Title: Daphnia magna Eukaryotic translation initiation factor 3 subunit E (EOG090X0491) [A0A0P5P0H3]

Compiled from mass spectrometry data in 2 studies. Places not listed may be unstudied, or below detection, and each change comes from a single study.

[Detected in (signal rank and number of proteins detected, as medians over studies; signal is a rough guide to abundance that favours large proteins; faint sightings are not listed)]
whole organism [#560 of 2300 (1 study)]
gut [#960 of 5000 (1 study)]
whole body [#1500 of 4400 (1 study)]